== MRPL24, mitochondrial ribosomal protein L24 in Sus scrofa [F1RHJ1] ==

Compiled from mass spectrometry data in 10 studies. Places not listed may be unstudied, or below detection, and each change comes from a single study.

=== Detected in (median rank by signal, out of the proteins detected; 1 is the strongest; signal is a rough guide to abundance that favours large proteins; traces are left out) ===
• anterior pituitary cells | #1300 of 6400 (1 study)
• liver | #1800 of 5600 (1 study)
• left ventricle | #1800 of 5000 (1 study)
• pancreatic ductal organoids | #2500 of 8300 (1 study)
• right ventricle | #2100 of 5000 (1 study)
• duodenum | #1800 of 3500 (1 study)
• longissimus dorsi muscle | #2300 of 5100 (1 study)
• jejunum | #2100 of 3500 (1 study)
• right atrium | #2600 of 5200 (1 study)
• left atrium | #2700 of 5200 (1 study)
• heart left ventricle | #2300 of 3500 (1 study)
• endometrium | #2800 of 5100 (1 study)
• proximal colon | #2300 of 3500 (1 study)
• pituitary gland | #3400 of 6400 (1 study)
• pancreas | #3900 of 6000 (1 study)

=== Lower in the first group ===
• longissimus dorsi muscle of large-body Lijiang pigs | 6 months vs 0 months old, large-body Lijiang pigs | 1.8-fold (n=3)
• longissimus dorsi muscle of small-body Lijiang pigs | 6 months vs 0 months old, small-body Lijiang pigs | 3.2-fold (n=3)